**pheT (Phenylalanine--tRNA ligase beta subunit), Staphylococcus aureus**

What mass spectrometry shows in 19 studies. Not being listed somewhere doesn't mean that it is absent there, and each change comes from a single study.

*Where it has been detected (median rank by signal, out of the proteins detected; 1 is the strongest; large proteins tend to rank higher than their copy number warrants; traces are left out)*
• cultured cells  no. 320 of 1300 (18 studies, middle half 280 to 380)

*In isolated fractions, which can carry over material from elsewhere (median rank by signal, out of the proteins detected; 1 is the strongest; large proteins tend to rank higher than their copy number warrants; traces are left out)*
• cultured cells, culture medium  no. 160 of 800 (1 study)

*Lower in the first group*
• crizotinib (0.5x MIC, 2 h) vs untreated — S. aureus Newman cultured in TSB — 1.9-fold (n=3)
• 16 h vs 3 h of growth — secreted proteins from Staphylococcus aureus USA300 LAC cultures grown in TSB — 3.1-fold (n=4)
• growth in milk vs growth on BHI — Staphylococcus aureus JE2 (MRSA) cultures grown on agar — 1.7-fold (n=5)
• growth in milk vs growth on bovine serum — Staphylococcus aureus JE2 (MRSA) cultures grown on agar — 1.8-fold (n=5)
• TiO2 nanotube surface vs plain 3D-printed titanium surface — Staphylococcus aureus NCTC 8325 bacteria adhered to 3D-printed Ti-6Al-4V ELI surfaces for 8 h — 1.9-fold (n=3)